## Drosophila melanogaster lincRNA.840 (Uncharacterized protein, isoform E)

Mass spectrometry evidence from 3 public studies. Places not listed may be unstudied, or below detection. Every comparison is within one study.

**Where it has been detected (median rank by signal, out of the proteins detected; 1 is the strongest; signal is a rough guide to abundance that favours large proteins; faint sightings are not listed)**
- head	#1400 of 3800 (1 study)
- testis	#3200 of 5700 (1 study)

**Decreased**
- indirect flight muscles of adult Drosophila melanogaster | salm knockdown vs wild type | 1.7× (n=2)